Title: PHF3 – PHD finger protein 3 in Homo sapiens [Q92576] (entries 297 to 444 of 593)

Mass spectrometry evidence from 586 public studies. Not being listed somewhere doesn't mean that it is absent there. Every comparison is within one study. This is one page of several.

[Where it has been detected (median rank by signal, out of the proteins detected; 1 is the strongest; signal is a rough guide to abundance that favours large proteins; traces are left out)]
- A2780 cells — no. 4000 of 7600 (2 studies, 3900 to 4000)
- MV4-11 cells — no. 3700 of 6700 (4 studies, 2500 to 4900)
- H460 cells — no. 3700 of 6500 (1 study)
- BE(2)-C cells — no. 4000 of 7400 (1 study)
- HCCLM3 cells — no. 3600 of 5800 (1 study)
- NCI-H660 cells — no. 4500 of 9500 (1 study)
- BT-474 cells — no. 3600 of 5800 (4 studies, 1300 to 4300)
- iPSC-derived cardiac cells — no. 3900 of 6800 (1 study)
- LS1034 cells — no. 4200 of 7900 (1 study)
- astrocytes (Homo sapiens with Severe acute respiratory syndrome coronavirus 2) — no. 3600 of 5600 (1 study)
- PC-3 cells — no. 4100 of 7500 (5 studies, 1300 to 5100)
- SCaBER cells — no. 3500 of 5400 (1 study)
- choroid plexus organoids — no. 3800 of 6300 (1 study)
- T24 cells — no. 4200 of 7700 (2 studies, 4000 to 4400)
- PSN1 cells — no. 4500 of 8900 (1 study)
- EBC-1 cells — no. 4000 of 7100 (1 study)
- KM12 cells — no. 3600 of 5500 (2 studies, 2600 to 4500)
- SNU-387 cells — no. 3800 of 6300 (2 studies, 2400 to 5300)
- HUVEC-CS cells — no. 3700 of 5900 (1 study)
- tonsil — no. 3400 of 5000 (1 study)
- leukemic stem/progenitor cells — no. 4300 of 7800 (1 study)
- cerebral organoids — no. 4300 of 7500 (3 studies, 3800 to 4700)
- SW620 cells — no. 4100 of 6800 (3 studies, 2200 to 4300)
- AsPC-1 cells — no. 4100 of 6700 (1 study)
- HT-29 cells — no. 4500 of 8300 (4 studies, 890 to 4900)
- SW480 cells — no. 4300 of 7400 (6 studies, 2100 to 5700)
- astrocytes — no. 3700 of 5600 (1 study)
- pericytes (Homo sapiens with Severe acute respiratory syndrome coronavirus 2) — no. 4100 of 6500 (1 study)
- CD8+ CAR-T cells — no. 4000 of 6400 (1 study)
- medulloblastoma tumor — no. 4600 of 8300 (1 study)
- colon cancer cells — no. 4000 of 6100 (1 study)
- articular chondrocytes — no. 4300 of 7200 (1 study)
- SK-MEL-2 cells — no. 4600 of 8000 (1 study)
- pericytes (Homo sapiens with Human immunodeficiency virus 1 with Severe acute respiratory syndrome coronavirus 2) — no. 4100 of 6500 (1 study)
- iPSC-derived macrophages — no. 4900 of 9100 (1 study)
- LS174T cells — no. 4000 of 6000 (1 study)
- HEL cells — no. 3800 of 5500 (1 study)
- pericytes — no. 4200 of 6500 (1 study)
- dermal fibroblasts — no. 4000 of 5900 (1 study)
- NCI-H1975 cells — no. 4700 of 7900 (1 study)
- HMy2.C1R cells — no. 4600 of 7700 (1 study)
- LNCaP cells — no. 5000 of 8800 (1 study)
- MelJuSo cells — no. 4300 of 6700 (1 study)
- differentiated neural progenitor cells — no. 4100 of 5900 (1 study)
- U-87 MG cells — no. 4800 of 7900 (2 studies, 4000 to 5500)
- LNCaP AI cells — no. 4400 of 6700 (1 study)
- H441 cells — no. 4900 of 7700 (2 studies, 4600 to 5200)
- QBI-293 cells — no. 4700 of 7000 (1 study)
- induced neurons — no. 4900 of 7600 (3 studies, 1100 to 6300)
- liver sinusoidal endothelial cells — no. 4800 of 6800 (1 study)
- HUVEC — no. 5400 of 8900 (2 studies, 5400 to 5500)
- pancreatic neuroendocrine neoplasm — no. 4800 of 7000 (1 study)
- SW1463 cells — no. 5400 of 8600 (1 study)
- MFM223 and MDA-MB-231 cells — no. 4800 of 6900 (1 study)
- LPS141 cells — no. 5400 of 8200 (1 study)
- SK-MEL-147 cells — no. 5300 of 8000 (1 study)
- head and neck squamous cell carcinoma tumor — no. 5700 of 9200 (1 study)
- aortic endothelial cells — no. 5700 of 8600 (1 study)
- colorectal tumor — no. 6100 of 10000 (1 study)
- brain endothelial cells — no. 5800 of 8500 (1 study)
- endothelial colony forming cells — no. 5700 of 8300 (1 study)
- lung endothelial cells — no. 5900 of 8500 (1 study)

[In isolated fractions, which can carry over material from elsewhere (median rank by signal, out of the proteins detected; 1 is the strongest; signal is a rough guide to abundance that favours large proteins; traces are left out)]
- Huh7 cells, nucleus — no. 59 of 4200 (1 study)
- RPE1 cells, chromatin — no. 280 of 4600 (1 study)
- fibroblasts, nucleus — no. 490 of 6600 (1 study)
- fibroblasts, nucleus (Homo sapiens with Murine respirovirus) — no. 530 of 6600 (1 study)
- HEK293 cells, chromatin — no. 530 of 4500 (1 study)
- HEK293 cells, nucleoplasm — no. 530 of 4000 (1 study)
- HAP1 cells, nucleus — no. 590 of 2400 (1 study)
- KBM-7 cells, chromatin — no. 720 of 3200 (1 study)
- HEK293 cells, Sarkosyl-soluble fraction — no. 730 of 3300 (1 study)
- U2OS cells, chromatin — no. 1100 of 3600 (2 studies, 920 to 1200)
- HEK293F cells, nucleus — no. 1400 of 5100 (1 study)

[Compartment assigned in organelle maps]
- nucleus — NCI-H1568 cells, NCI-H1975 cells, NCI-H2009 cells, NCI-H727 cells, U2OS cells, SGBS preadipocytes, THP-1 cells, iNeurons, CFBE41o- cells
- nucleus, including speckles — HCC827 cells, MCF7 cells, NCI-H322 cells, U251 cells

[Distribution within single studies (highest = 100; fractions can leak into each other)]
- esophagus cancer cell lines 100, bone cancer cell lines 94, urinary tract cancer cells 86, upper aerodigestive tract cancer cell lines 84, down to kidney cancer cell lines 47
- SUM149PT cells 100, CAL-51 cells 82, MCF7 cells 66, T47D cells 63, down to BT-20 cells 53
- embryoid bodies 100, induced pluripotent stem cells 90, foreskin fibroblasts 51
- OCI-AML2 cells 100, HEL92.1.7 cells 81, EOL-1 cells 80, RS4;11 cells 75, down to HL-60 cells 24
- SU.86.86 cells 100, KYSE-270 cells 89, TT cells 51, COR-L24 cells 39
- induced pluripotent stem cells 100, iPSC-derived endothelial cells 13, HUVEC 12
- PLC/PRF/5 cells 100, Hep3B cells 73, HepG2 cells 69, Huh7 cells 67, down to SNU-182 cells 16
- A431 cells 100, BLM cells 99, NCI-H2030 cells 94, Jurkat cells 83, down to SK-MEL-147 cells 41
- MIA PaCa-2 cells 100, Panc 10.05 cells 73, PANC-1 cells 66, SW1990 cells 46, down to AsPC-1 cells 22
- PLC/PRF/5 cells 100, Hep3B cells 73, HepG2 cells 69, Huh7 cells 68, down to SNU-182 cells 16
- fractions of neural stem cells: nucleus 100, whole 31, cytosol 23
- fractions of HEK293T cells: REEP5-positive ER membrane vesicles 100, whole 86, microsomes 58

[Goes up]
- thalidomide-degrader-resistant vs parental, in human A1847 ovarian cancer cells: 1.5× (n=4)
- HIV-1 and SARS-CoV-2 co-infection vs mock, in primary human brain astrocytes cultured from healthy cortical tissue: 1.4× (n=3)
- day 25 vs day 0 of differentiation, in human cerebral organoids derived from stem cells: 1.4× (n=4)
- 5 µM FRB44 vs untreated, in patient-derived GNS166 glioma stem cells cultured as adherent neural stem cell cultures: 1.5× (n=4)
- 5 µM FRB56 vs untreated, in patient-derived GNS166 glioma stem cells cultured as adherent neural stem cell cultures: 1.6× (n=4)
- cPDS vs untreated, in human HEK293T cells: 1.5× (n=5)
- iPSC 201B7 vs parental dermal fibroblasts, in human induced pluripotent stem cells 201B7 vs human dermal fibroblasts HDF1388 in culture: 5× (n=3)
- day 7 of differentiation vs day 0 iPSCs, in human Ff-I01 iPSCs differentiated into hepatocyte-like cells in 2D culture: 1.4× (n=3)
- day 11 of differentiation vs day 0 iPSCs, in human Ff-I01 iPSCs differentiated into hepatocyte-like cells in 2D culture: 1.4× (n=3)
- day 13 of differentiation vs day 0 iPSCs, in human Ff-I01 iPSCs differentiated into hepatocyte-like cells in 2D culture: 1.4× (n=3)
- chronic BRAF-inhibitor resistant vs parental, both DMSO-treated, in human K029A melanoma cells: 1.6× (n=3)
- hepatocellular carcinoma tumor vs adjacent non-tumor tissue, in liver tissue from patients with hepatocellular carcinoma: 3.8× (n=124)
- large cell neuroendocrine carcinoma vs adenocarcinoma, in early-stage non-small cell lung cancer tumours: 1.3× (n=10)
- retinoic acid then retinoic acid plus TPA in 10% FBS for 6 days vs undifferentiated, in human SH-SY5Y neuroblastoma cells: 1.7× (n=3)

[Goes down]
- PeS-9 (4 µM, 48 h) vs DMSO vehicle, in human 22Rv1 prostate cancer cells: 2× (n=3)
- EBV infection (14 days) vs uninfected, in primary B cells isolated from human peripheral blood and cultured: 1.4× (n=3)
- EBV infection (28 days) vs uninfected, in primary B cells isolated from human peripheral blood and cultured: 1.3× (n=3)
- cortical organoids (IDMA medium) vs undifferentiated iPSCs, in 10-week cortical organoids differentiated from human induced pluripotent stem cells vs human induced pluripotent stem cells (UCLiOO017-A-1 line): 28× (n=3)
- doxycycline-induced EWSR1-FLI1 knockdown vs untreated, in human EW-1 Ewing sarcoma cells with doxycycline-inducible EWSR1-FLI1 shRNA: 1.6× (n=3)
- doxycycline induction of GFP-TDP-43 wild type vs uninduced, in human HEK-293 cells with a doxycycline-inducible GFP-TDP-43 wild type transgene: 1.6× (n=4)
- 25 µM mitragynine (24 h) vs DMSO vehicle, in human HT-29 colorectal adenocarcinoma cells: quantified only in vehicle control (n=5)
- 50 µM mitragynine (24 h) vs DMSO vehicle, in human HT-29 colorectal adenocarcinoma cells: quantified only in vehicle control (n=5)
- Zika virus infection vs mock, in empty-vector control cells, in human Huh7.5 hepatoma cells transduced with lentivirus: 2.7× (n=4)
- dengue virus 2 infection vs mock, in empty-vector control cells, in human Huh7.5 hepatoma cells transduced with lentivirus: 1.6× (n=5)
- Inflachromene (5 days) vs untreated, in proliferative early-passage human IMR90 lung fibroblasts: 1.6× (n=3)
- induced hepatocytes vs iPSCs, both control, in induced hepatocytes differentiated from human iPSCs in culture vs human induced pluripotent stem cells: 1.8× (n=5)
- Ngn2-induced neurons (18 days) vs hiPSCs, in human hiPSC-derived Ngn2-induced neurons vs human hiPSCs: 2.5× (n=2)
- day 1 vs day 0 of neuronal differentiation, in H9 human embryonic stem cells differentiating into induced neurons by NGN2 induction: 1.4× (n=2)
- day 2 vs day 0 of neuronal differentiation, in H9 human embryonic stem cells differentiating into induced neurons by NGN2 induction: 1.7× (n=2)
- day 4 vs day 0 of neuronal differentiation, in H9 human embryonic stem cells differentiating into induced neurons by NGN2 induction: 1.6× (n=2)
- day 6 vs day 0 of neuronal differentiation, in H9 human embryonic stem cells differentiating into induced neurons by NGN2 induction: 1.7× (n=2); this study has 3 more such comparisons
- day 7 of neuronal induction vs undifferentiated iPSCs, in human iPSC-derived cells carrying doxycycline-inducible NGN2, cultured feeder-free: 3.2× (n=3)
- day 14 of neuronal induction vs undifferentiated iPSCs, in human iPSC-derived cells carrying doxycycline-inducible NGN2, cultured feeder-free: 3.9× (n=3)
- lesional vs non-lesional skin of psoriasis patients, in laser-microdissected inner epidermis (excluding stratum corneum) of human skin biopsies: 1.5× (n=8)
- iPSC-derived endothelial cells (day 21) vs undifferentiated iPSCs, in human iPSC-derived endothelial cells vs human induced pluripotent stem cells: 6.7× (n=3)
- day 17 of differentiation vs day 0, in human induced pluripotent stem cells differentiated into keratinocytes in culture: 2.1× (n=5)
- day 7 of neuronal differentiation vs undifferentiated iPSCs, in human KOLF2.1J iPSCs differentiated into neurons in culture: 2.1× (n=5)
- day 10 of neuronal differentiation vs undifferentiated iPSCs, in human KOLF2.1J iPSCs differentiated into neurons in culture: 3.3× (n=5)
- day 14 of neuronal differentiation vs undifferentiated iPSCs, in human KOLF2.1J iPSCs differentiated into neurons in culture: 4.2× (n=5)
- day 21 of neuronal differentiation vs undifferentiated iPSCs, in human KOLF2.1J iPSCs differentiated into neurons in culture: 5.6× (n=5)
- day 28 of neuronal differentiation vs undifferentiated iPSCs, in human KOLF2.1J iPSCs differentiated into neurons in culture: 6.4× (n=5)
- H1N1 (MOI 5, 5 days) vs mock infection, in human iPSC-derived (KOLF2.1J) neurons differentiated for 21 days: 1.7× (n=3)
- HSV-1 (MOI 0.1, 5 days) vs mock infection, in human iPSC-derived (KOLF2.1J) neurons differentiated for 21 days: 1.9× (n=3)
- HSV-1 (MOI 1, 5 days) vs mock infection, in human iPSC-derived (KOLF2.1J) neurons differentiated for 21 days: 1.8× (n=3)
- LNCaP prostate cancer cells vs benign RWPE-1 cells, both in MEM, in human LNCaP prostate cancer cells vs human RWPE-1 benign prostate epithelial cells: 2.9× (n=3)
- CD44 siRNA knockdown vs control, in human MDA-MB-231 breast cancer cells: 1.5× (n=3)
- palbociclib (7 days) vs DMSO, in serum-containing medium, in human MDA-MB-231 breast cancer cells: 1.8× (n=2)
- palbociclib (7 days) vs DMSO, serum-free medium for the last 24 h, in human MDA-MB-231 breast cancer cells: 1.9× (n=3)
- actinomycin D (18 h) vs untreated, in human MDA-MB-231 breast cancer cells: 1.9× (n=5)
- TR-57 (150 nM, 48 h) vs DMSO vehicle, in human MDA-MB-231 triple-negative breast cancer cells: 1.6× (n=11)
- MDA-MB-231 triple-negative breast cancer cells vs non-tumorigenic MCF-10A cells, in human MDA-MB-231 breast cancer cells vs human MCF-10A breast epithelial cells: 1.8× (n=9)
- Plasmax vs DMEM culture medium, in human MDA-MB-231BR breast cancer cells: quantified only in DMEM (n=3)
- CD44 siRNA knockdown vs control, in human MDA-MB-468 breast cancer cells: 1.3× (n=3)
- radioresistant OE33R vs parental radiosensitive OE33P, in human OE33 oesophageal adenocarcinoma cells: 2.1× (n=4)
- wheldone (1 µM, 24 h) vs DMSO, in human OV231 ovarian cancer cells: 1.6× (n=3)
- day 59 duct-like organoids vs day 13 pancreatic progenitors, in pancreatic cells differentiated in vitro from human embryonic stem cell line HUES8: 1.3× (n=3)
- 5 uM brequinar (7 days) vs DMSO, in human PaTu-8902 pancreatic cancer cells: 1.5× (n=3)
- day 8 vs day 0 of neuronal induction, 3D culture, in human ReNcell neural stem cells differentiated into neurons: 1.5× (n=2)
- day 18 vs day 0 of neuronal induction, 3D culture, in human ReNcell neural stem cells differentiated into neurons: 1.8× (n=2)
- palbociclib alone (enlarged) vs palbociclib plus Torin1 for 6 days, in human RPE1 cells arrested in G1 with palbociclib: 1.5× (n=3)
- acidic pH 6.4 vs pH 7.4, both in hypoxia, in human SW1222 colorectal cancer cells: 1.6× (n=3)